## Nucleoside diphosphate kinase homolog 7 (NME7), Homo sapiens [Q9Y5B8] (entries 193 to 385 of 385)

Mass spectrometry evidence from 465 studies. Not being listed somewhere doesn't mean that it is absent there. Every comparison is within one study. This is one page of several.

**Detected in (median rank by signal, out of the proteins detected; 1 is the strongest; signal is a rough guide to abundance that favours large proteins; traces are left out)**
  lung: no. 4700 of 9800 (2 studies, 3900 to 5500)
  HMC3 cells: no. 4300 of 8200 (1 study)
  SK-MEL-2 cells: no. 3900 of 6600 (1 study)
  synovial membrane: no. 4000 of 7000 (1 study)
  HEK293T cells (Homo sapiens with Severe acute respiratory syndrome coronavirus 2): no. 3500 of 5200 (1 study)
  mobilized peripheral blood CD34+ cells: no. 4400 of 8300 (1 study)
  dermal microvascular endothelial cells: no. 4000 of 6700 (2 studies, 3900 to 4000)
  cardiac organoids: no. 3900 of 6600 (1 study)
  H441 cells: no. 4300 of 7700 (2 studies, 4000 to 4600)
  LS180 cells: no. 5100 of 11000 (1 study)
  MAST109 cells: no. 4600 of 8700 (1 study)
  MEG-01 cells: no. 4200 of 7300 (2 studies, 3300 to 5000)
  U-87 MG cells: no. 4400 of 7900 (2 studies, 4300 to 4400)
  NIH:OVCAR-3 cells: no. 3400 of 4900 (1 study)
  prostate cancer organoids: no. 4100 of 7100 (1 study)
  JeKo-1 cells: no. 3700 of 5500 (1 study)
  LPS141 cells: no. 4000 of 6600 (1 study)
  OPM-2 cells: no. 4500 of 8100 (1 study)
  intestinal organoid monolayers (Homo sapiens with microbial community): no. 3900 of 6300 (1 study)
  bone marrow mesenchymal stromal cells: no. 3800 of 5800 (1 study)
  A549 cells (Homo sapiens with Influenza A virus): no. 4700 of 8800 (2 studies, 4500 to 4800)
  endothelial colony forming cells: no. 4600 of 8300 (1 study)
  OVCAR-8 cells: no. 4000 of 6300 (2 studies, 3900 to 4100)
  memory T cells: no. 3700 of 5500 (1 study)
  LS1034 cells: no. 4500 of 7900 (1 study)
  Ewing sarcoma cells: no. 4300 of 7300 (1 study)
  bronchial epithelial cells (Homo sapiens with Severe acute respiratory syndrome-related coronavirus): no. 3700 of 5400 (1 study)
  OV81.2 cells: no. 4300 of 7200 (1 study)
  MCF-7 cells: no. 4400 of 7600 (10 studies, middle half 4000 to 5300)
  BT-549 cells: no. 4300 of 7200 (2 studies, 4300 to 4400)
  embryoid bodies: no. 4300 of 7200 (1 study)
  bronchial epithelial cells (Homo sapiens with Severe acute respiratory syndrome coronavirus 2): no. 3700 of 5400 (1 study)
  RPMI-8226 cells: no. 4000 of 6200 (2 studies, 3300 to 4800)
  cervical squamous cell carcinoma cells: no. 4100 of 6300 (1 study)
  bone marrow plasma cells: no. 4000 of 5900 (1 study)
  KCNR cells: no. 4800 of 8700 (1 study)
  SW1463 cells: no. 4800 of 8600 (1 study)
  MIA PaCa-2 cells: no. 4400 of 7300 (2 studies, 4100 to 4800)
  T-REx-293 cells: no. 4900 of 8900 (1 study)
  BE(2)-C cells: no. 4500 of 7400 (1 study)
  fibroblasts: no. 4400 of 7200 (2 studies, 3700 to 5100)
  SW480 cells: no. 4600 of 7900 (5 studies, 3700 to 5100)
  T47D cells: no. 4000 of 5900 (3 studies, 3500 to 4100)
  pancreatic islets: no. 4300 of 6900 (1 study)
  lentoid bodies: no. 4900 of 8700 (1 study)
  Huh7 cells: no. 4800 of 8200 (3 studies, 3700 to 5500)
  MRC-5 cells (Homo sapiens with Simian adenovirus Y25 with Severe acute respiratory syndrome coronavirus 2): no. 4100 of 5900 (1 study)
  peripheral blood mononuclear cells: no. 4200 of 6300 (1 study)
  glioma stem cells: no. 4900 of 8500 (2 studies, 4600 to 5200)
  RKO cells: no. 4500 of 7300 (3 studies, 3700 to 4700)
  A2780 cells: no. 4500 of 7300 (1 study)
  MRC-5 cells: no. 4100 of 5900 (1 study)
  pancreatic neuroendocrine neoplasm: no. 4500 of 7000 (1 study)
  Ramos cells: no. 4400 of 6700 (2 studies, 4300 to 4500)
  MD55A3 cells: no. 4700 of 7700 (1 study)
  LNCaP AI cells: no. 4400 of 6700 (1 study)
  SW620 cells: no. 4400 of 6800 (3 studies, 4100 to 4700)
  SKOV3-IP1 cells: no. 4300 of 6300 (1 study)
  THP-1 cells: no. 4200 of 6100 (4 studies, 1100 to 4900)
  kidney tubulointerstitium: no. 4400 of 6800 (1 study)
  H460 cells: no. 4400 of 6500 (1 study)
  NCI-H660 cells: no. 5300 of 9500 (1 study)
  HT-29 cells: no. 4900 of 8300 (4 studies, 4500 to 6300)
  MV4-11 cells: no. 5000 of 8400 (2 studies, 4800 to 5200)
  pancreatic tumor: no. 5000 of 8200 (2 studies, 4200 to 5700)
  SU.86.86 cells: no. 4900 of 7900 (1 study)
  metastatic pancreatic ductal adenocarcinoma tumor: no. 4600 of 7000 (1 study)
  leukemic stem/progenitor cells: no. 4900 of 7800 (1 study)
  trophectoderm-like cells: no. 5100 of 8600 (1 study)
  COR-L24 cells: no. 5100 of 8500 (1 study)
  cultured cancer cells: no. 5000 of 8300 (1 study)
  iPSC-derived cardiomyocytes: no. 4500 of 6500 (3 studies, 2200 to 5000)
  iPSC-derived retinal pigment epithelium: no. 4800 of 7600 (1 study)
  foreskin fibroblasts: no. 4700 of 7200 (1 study)
  urothelial cells: no. 4800 of 7500 (1 study)
  HFFF-TERT fibroblasts (Homo sapiens with Vaccinia virus): no. 4700 of 6900 (2 studies, 3900 to 5400)
  urothelial cells (Homo sapiens with BK polyomavirus): no. 4900 of 7500 (1 study)
  HaCaT cells (Homo sapiens with Human alphaherpesvirus 1): no. 4500 of 6600 (1 study)
  HFFF-TERT fibroblasts: no. 4600 of 6900 (2 studies, 3900 to 5400)
  liver metastasis: no. 4700 of 7000 (1 study)
  thoracic aorta: no. 4600 of 6800 (1 study)
  HMy2.C1R cells: no. 5000 of 7700 (1 study)
  KM12C cells: no. 4600 of 6800 (1 study)
  HepG2 cells: no. 5200 of 8200 (4 studies, 4000 to 5800)
  BT-474 cells: no. 5100 of 8000 (2 studies, 4000 to 6200)
  retinal pigment epithelium: no. 4800 of 7100 (1 study)
  TT cells: no. 5200 of 8100 (1 study)
  iPSC-derived macrophages: no. 5500 of 9100 (1 study)
  colon organoids: no. 5000 of 7500 (1 study)
  CD4+ T cells: no. 5200 of 7700 (2 studies, 5100 to 5300)
  renal proximal tubular epithelial cells (Homo sapiens with BK polyomavirus): no. 5200 of 7500 (1 study)
  prefrontal cortex: no. 5600 of 8500 (1 study)
  LP-1 cells: no. 5500 of 8100 (1 study)
  ovarian tumor: no. 5900 of 8900 (1 study)
  head and neck squamous cell carcinoma tumor: no. 6000 of 9200 (1 study)
  colorectal tumor: no. 6700 of 10000 (1 study)

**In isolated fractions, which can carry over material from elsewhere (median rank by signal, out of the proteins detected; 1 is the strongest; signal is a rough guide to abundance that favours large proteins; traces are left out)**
  KE-37 cells, centrosomes: no. 180 of 3000 (1 study)
  MDA-MB-231 cells, cytosol: no. 1200 of 4200 (1 study)

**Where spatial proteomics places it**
  cytosol: U2OS cells
  nucleus: CFBE41o- cells

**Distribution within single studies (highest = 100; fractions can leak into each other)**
  BT-549 cells 100, HCC1954 cells 77, LCC2 cells 71, HCC1569 cells 66, down to SK-BR-3 cells 55
  HCC38 cells 100, T47D cells 82, HCC1143 cells 63, CAL-51 cells 58, down to MDA-MB-157 cells 35
  MDA-MB-231 cells 100, MDA-MB-453 cells 61, BT-549 cells 59, HCC1937 cells 51, down to SUM185PE cells 42
  foreskin fibroblasts 100, embryoid bodies 25, embryonic stem cells 14
  A375 cells 100, G-361 cells 58, RPMI-7951 cells 55, SH-4 cells 43, down to SK-MEL-3 cells 36
  BE-13 cells 100, PEER cells 80, Jurkat cells 78, A3 cells 70, down to CCRF-SB cells 40
  SK-N-AS cells 100, Jurkat cells 68, HEK293T cells 60, CAL-33 cells 23
  U2OS cells 100, RPE1 cells 49, HEK293T cells 47, HCT116 cells 34
  SNU-387 cells 100, HLF cells 81, PH5CH hepatocytes 80, HLE cells 80, down to Huh7 cells 7
  Jurkat cells 100, BLM cells 94, NCI-H1975 cells 84, A431 cells 83, down to NCI-H2030 cells 29
  PANC-1 cells 100, SW1990 cells 96, Panc 10.05 cells 71, AsPC-1 cells 29, down to MIA PaCa-2 cells 22
  SNU-387 cells 100, PH5CH-LTm cells 85, HLF cells 82, PH5CH cells 81, down to Huh7 cells 8
  fractions of neural stem cells: cytosol 100, whole 87, nucleus 37
  fractions of MDA-MB-231 cells: small extracellular vesicles 100, blebbisomes 61, motile vesicles 47, large extracellular vesicles 21

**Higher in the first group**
  human neocortex-derived neuroepithelial stem cell cultures; 30 days of differentiation vs undifferentiated stem cells: 3.3x (n=3)
  human neocortex-derived neuroepithelial stem cell cultures; 60 days of differentiation vs undifferentiated stem cells: 4x (n=3)
  human neocortex-derived neuroepithelial stem cell cultures; 90 days of differentiation vs undifferentiated stem cells: 3.4x (n=3)
  human neocortex-derived neuroepithelial stem cell cultures; 120 days of differentiation vs undifferentiated stem cells: 2.5x (n=2)
  embryoid bodies differentiated from human H9 embryonic stem cells vs human H9 embryonic stem cells; embryoid body differentiation vs undifferentiated stem cells: 1.7x (n=3)
  patient-derived GNS166 glioma stem cells; 5 µM DDI199 (48 h) vs untreated: 4.6x (n=3)
  patient-derived GNS166 glioma stem cells cultured as adherent neural stem cell cultures; 5 µM FRB44 vs untreated: 2.1x (n=4)
  patient-derived GNS166 glioma stem cells cultured as adherent neural stem cell cultures; 5 µM FRB56 vs untreated: 2.3x (n=4)
  human HCT116 colorectal cancer cells; CSC-enriched spheroids in serum-free 3D culture vs adherent parental cells in serum-containing medium: 3.3x (n=3)
  human induced pluripotent stem cells 201B7 vs human dermal fibroblasts HDF1388 in culture; iPSC 201B7 vs parental dermal fibroblasts: 1.8x (n=3)
  human K029A melanoma cells; chronic BRAF-inhibitor resistant vs parental, both DMSO-treated: 2.7x (n=3)
  human K562 chronic myeloid leukemia cells and their imatinib-resistant derivative ImR; imatinib-resistant ImR vs parental K562, both drug-free: 2.2x (n=4)
  liver tissue from patients with hepatocellular carcinoma; hepatocellular carcinoma tumor vs adjacent non-tumor tissue: 1.8x (n=124)
  human MCF10A cells; TGF-β1 (10 days) vs untreated: 1.7x (n=2)
  human MDA-MB-231 breast cancer cells vs human MCF-10A breast epithelial cells; MDA-MB-231 triple-negative breast cancer cells vs non-tumorigenic MCF-10A cells: 4.2x (n=9)
  human MHH-ES-1 Ewing sarcoma cells with doxycycline-inducible EWSR1-FLI1 shRNA; doxycycline-induced EWSR1-FLI1 knockdown vs untreated: 1.5x (n=3)
  primary human myotubes differentiated in culture from skeletal muscle myoblasts in serum-free medium; day 10 vs day 1 of differentiation, without IGF1: 2.1x (n=4)
  human induced pluripotent stem cell-derived retinal pigment epithelium monolayers; 48 h after enzymatic dissociation vs undissociated monolayer: 1.3x (n=3)
  human SKOV3-IP1 ovarian cancer cells; 500 nM decitabine vs untreated: 2.5x (n=3)
  human TIG-3 diploid fibroblast lines; hTERT and SV40 large/small T immortalization vs parental cells: 2.4x (n=4)
  human naive pluripotent stem cells differentiated in 2D culture toward trophectoderm; 2% DMSO vs N2B27 medium without DMSO: 2.2x
  primary human umbilical vein endothelial cells (HUVEC); 1 mM glyoxal (48 h) vs untreated: 1.6x (n=4)
  tissue-engineered human veins; reconditioning with whole blood vs decellularized: 1.8x (n=15)

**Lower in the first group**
  human A375 melanoma cells; vemurafenib (24 h) vs untreated: 1.5x (n=3)
  human A549 cells; PR8 wild-type influenza A virus infection vs mock: 1.7x (n=6)
  primary human brain microvascular endothelial cells expanded in culture; 100 µM paraquat (24 h) vs untreated: 7.3x (n=3)
  surgically resected breast tissue from patients with triple-negative breast cancer; triple-negative breast tumor vs matched adjacent non-tumor tissue: 2.8x (n=9)
  cultured human cells (FamC set); Torin plus CK2 inhibitor vs Torin alone: 1.3x (n=4)
  cultured human cells; STM METTL3 inhibitor vs DMSO: 1.5x (n=4)
  laser-microdissected epithelial cells from human fallopian tube lesions and high-grade serous carcinoma; STIL vs FOXJ1-negative epithelium: 2.2x (n=8)
  laser-microdissected epithelial cells from human fallopian tube lesions and high-grade serous carcinoma; p53 signature vs FOXJ1-negative epithelium: 2x (n=5)
  laser-microdissected epithelial cells from human fallopian tube lesions and high-grade serous carcinoma; invasive carcinoma vs FOXJ1-negative epithelium: 2.2x (n=6)
  human HEK293T cells; cPDS vs untreated: 1.6x (n=5)
  human HMC3 microglial cells; Torin2 (24 h) vs DMSO: 2.1x (n=3)
  human HT-1080 fibrosarcoma cells; miR-940 overexpression vs control pre-miR transfection: 1.5x (n=4)
  human HT29 colorectal cancer cells; PHD2 and GSTP1 double knockout vs control: 1.6x (n=3)
  H9 human embryonic stem cells differentiating into induced neurons by NGN2 induction; day 1 vs day 0 of neuronal differentiation: 1.4x (n=2)
  H9 human embryonic stem cells differentiating into induced neurons by NGN2 induction; day 2 vs day 0 of neuronal differentiation: 1.4x (n=2)
  H9 human embryonic stem cells differentiating into induced neurons by NGN2 induction; day 6 vs day 0 of neuronal differentiation: 1.4x (n=2)
  H9 human embryonic stem cells differentiating into induced neurons by NGN2 induction; day 8 vs day 0 of neuronal differentiation: 1.4x (n=2); this study has 2 more such comparisons
  human iPSC-derived cardiomyocytes; day 60 vs day 5 of maturation, wild type: 2x (n=3)
  human KOLF2.1J iPSCs differentiated into neurons in culture; day 7 of neuronal differentiation vs undifferentiated iPSCs: 1.9x (n=5)
  human KOLF2.1J iPSCs differentiated into neurons in culture; day 10 of neuronal differentiation vs undifferentiated iPSCs: 2.4x (n=5)
  human KOLF2.1J iPSCs differentiated into neurons in culture; day 14 of neuronal differentiation vs undifferentiated iPSCs: 2x (n=5)
  human KOLF2.1J iPSCs differentiated into neurons in culture; day 21 of neuronal differentiation vs undifferentiated iPSCs: 2.2x (n=5)
  human Ff-I01 iPSCs differentiated into hepatocyte-like cells in 2D culture; day 4 of differentiation vs day 0 iPSCs: 1.3x (n=2)
  human Ff-I01 iPSCs differentiated into hepatocyte-like cells in 2D culture; day 7 of differentiation vs day 0 iPSCs: 2.1x (n=3)
  human Ff-I01 iPSCs differentiated into hepatocyte-like cells in 2D culture; day 9 of differentiation vs day 0 iPSCs: 2.4x (n=3)
  human Ff-I01 iPSCs differentiated into hepatocyte-like cells in 2D culture; day 11 of differentiation vs day 0 iPSCs: 3x (n=3); this study has 3 more such comparisons
  human jejunal enteroids derived from adult stem cells; basal-out suspension culture vs Matrigel culture, both in differentiation medium for 6 days: quantified only in Matrigel enteroids (n=4)
  human jejunal enteroids derived from adult stem cells; apical-out suspension culture vs Matrigel culture, both in differentiation medium for 6 days: quantified only in Matrigel enteroids (n=4)
  human LNCaP cells grown in charcoal-stripped serum medium; 10 nM R1881 vs ethanol vehicle: 2x (n=3)
  human LNCaP cells; compound T (48 h) vs DMSO: 1.7x (n=3)
  human MCF7 breast cancer cells; tamoxifen-resistant (TAMR) vs parental, both serum-starved and unstimulated: 1.8x (n=3)
  human MDA-MB-231 breast cancer cells; palbociclib (7 days) vs DMSO, in serum-containing medium: 1.9x (n=2)
  human MDA-MB-231 breast cancer cells; palbociclib (7 days) vs DMSO, serum-free medium for the last 24 h: 1.7x (n=3)
  human PaTu-8902 pancreatic cancer cells; 500 nM brequinar (7 days) vs DMSO: 1.5x (n=3)
  human PaTu-8902 pancreatic cancer cells; 5 uM brequinar (7 days) vs DMSO: 1.6x (n=3)
  human PC3 cells; compound T (48 h) vs DMSO: 1.6x (n=3)
  human SEM B-cell acute lymphoblastic leukemia cells carrying an auxin-inducible degron on CTCF; CTCF degradation by IAA (24 h) vs untreated: 1.4x (n=3)
  human SEM B-cell acute lymphoblastic leukemia cells carrying an auxin-inducible degron on CTCF; CTCF degradation by IAA (48 h) vs untreated: 1.4x (n=3)
  human SH-SY5Y neuroblastoma cells; differentiated vs undifferentiated, wild type: 1.6x (n=3)
  human SH-SY5Y neuroblastoma cells; retinoic acid in 10% FBS for 6 days vs undifferentiated: 1.6x (n=3)
  human SH-SY5Y neuroblastoma cells; retinoic acid then retinoic acid plus TPA in 10% FBS for 6 days vs undifferentiated: 1.6x (n=3)
  human U-2 OS osteosarcoma cells; 32 °C vs 37 °C in CPSF6 knockdown cells: 1.6x (n=4)

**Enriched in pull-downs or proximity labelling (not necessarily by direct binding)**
  immunoprecipitates from human HCT116 cells; anti-HUWE1 pull-down vs IgG control, in parental cells: 4.9x (n=3)
  immunoprecipitates from human HCT116 cells; anti-HUWE1 pull-down vs IgG control, in HUWE1-WT cells: 3.1x (n=3)
  streptavidin pull-downs of biotinylated proteins from human HEK293 Flp-In T-REx cells carrying BirA*-FLAG-HDLBP; BirA*-FLAG-HDLBP induced (doxycycline) vs uninduced, both with biotin: quantified only in HDLBP BioID (n=2)
  anti-Strep pull-downs from human HEK293 Flp-In T-REx cells inducibly expressing SH-tagged bait; SH-SZT2 pull-down (starved) vs SH-GFP pull-down: 46x (n=6)
  streptavidin pull-downs of biotinylated proteins from human HEK293T cells; N-terminal BirA-PAX3-FOXO1 proximity labelling vs BirA alone: 3.1x (n=4)
  anti-GFP BiCAP pull-downs from human HEK293T cells co-expressing V1 and V2 constructs; FAM134B BiCAP pull-down vs control vector pull-down: 2.9x (n=3)
  anti-GFP BiCAP pull-downs from human HEK293T cells co-expressing V1 and V2 constructs; FAM134B BiCAP pull-down vs control vector pull-down, both with Torin 1: 2.7x (n=3)

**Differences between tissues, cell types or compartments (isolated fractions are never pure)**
  laser-microdissected epithelial cells from human fallopian tube lesions and high-grade serous carcinoma; FOXJ1-positive vs FOXJ1-negative epithelium: 2.9x higher (n=25)
  Homo sapiens; foreskin fibroblasts vs H9 embryonic stem cells: 6.9x higher (n=3)
  Homo sapiens; HepG2 cells vs PH5CH hepatocytes: 9.5x lower (n=3)
  extracellular vesicles from human MDA-MB-231 breast cancer cells; MoVes vs small EVs: 2x lower (n=3)
  human neural stem cells; nucleus vs whole cell input: 2.1x lower (n=4)
  human neural stem cells; nucleus vs cytosol: 2.5x lower (n=4)

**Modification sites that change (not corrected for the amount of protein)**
  K173 acetylation (Q9Y5B8): human HAP1 cells; HDAC3 knockout with catalytically inactive HDAC3 vs wild type: 1.4x lower (n=3)